EMIHUDRAFT_456589 (AAA+ ATPase domain-containing protein) in Emiliania huxleyi

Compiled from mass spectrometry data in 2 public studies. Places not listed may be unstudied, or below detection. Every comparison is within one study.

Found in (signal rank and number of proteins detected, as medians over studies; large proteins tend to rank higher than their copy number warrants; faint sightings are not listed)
cultured cells | rank 950 of 2300 (2 studies, 620 to 1300)

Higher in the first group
Emiliania huxleyi cultures | 100 nM HHQ vs DMSO control | 2.2× (n=4)
axenic Emiliania huxleyi CCMP2090 cultures | 100 ng/ml HHQ vs DMSO vehicle control | 1.5× (n=4)